# RNA methyltransferase, putative (PF3D7_1432500) in Plasmodium falciparum

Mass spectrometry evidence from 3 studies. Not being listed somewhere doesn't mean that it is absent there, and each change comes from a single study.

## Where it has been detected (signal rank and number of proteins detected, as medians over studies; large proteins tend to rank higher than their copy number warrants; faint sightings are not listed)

- gametocytes [no. 1600 of 4300 (1 study)]
- cultured cells [no. 2000 of 3800 (2 studies, 1800 to 2200)]
- asexual blood stage (Plasmodium falciparum with Homo sapiens) [no. 2700 of 5900 (1 study)]

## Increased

- Plasmodium falciparum parasites in cultured human red blood cells, whole cell lysate | GID2 knockout vs wild type | 1.6x (n=5)

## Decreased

- Plasmodium falciparum IGP2 gametocytes in cultured human red blood cells | DPL deletion vs wild type, day 12 | 1.5x (n=4)